B0507.2 (BRO1 domain-containing protein BROX homolog), Caenorhabditis elegans

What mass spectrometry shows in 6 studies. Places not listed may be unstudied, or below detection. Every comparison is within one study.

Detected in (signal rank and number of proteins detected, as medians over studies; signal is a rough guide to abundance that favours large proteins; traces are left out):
  young adult [rank 2000 of 5200 (2 studies, 1800 to 2200)]
  whole organism [rank 3300 of 5300 (1 study)]
  L4 larva [rank 4100 of 6000 (1 study)]

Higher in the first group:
  day 15 vs day 1 of adulthood, wild type, in whole adult C. elegans worms: 1.9-fold (n=4)
  adult day 12 vs adult day 2, both control RNAi, in whole adult Caenorhabditis elegans worms fed E. coli HT115: 1.9-fold (n=5)